## Pipernonaline

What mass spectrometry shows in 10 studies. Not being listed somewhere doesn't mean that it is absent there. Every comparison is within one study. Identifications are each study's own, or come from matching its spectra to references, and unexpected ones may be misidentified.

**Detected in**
* buffalo jerky (Bison bison with Piper nigrum); 1 study
* beef jerky (Bos taurus); 1 study
* sausage (Bos taurus with Sus scrofa); 1 study
* stool (Homo sapiens); 1 study
* leaf (Piper); 1 study
* plant extract (Piper nigrum); 1 study
* sewage sludge (microbial community); 1 study
* feces (microbial community with Felis chaus); 1 study
* cajun seasoning (food metagenome); 1 study
* ramen seasoning (food metagenome); 1 study
* crostini bread (food metagenome); 1 study
* prepared food (food metagenome); 1 study
* food (various food source organisms); 1 study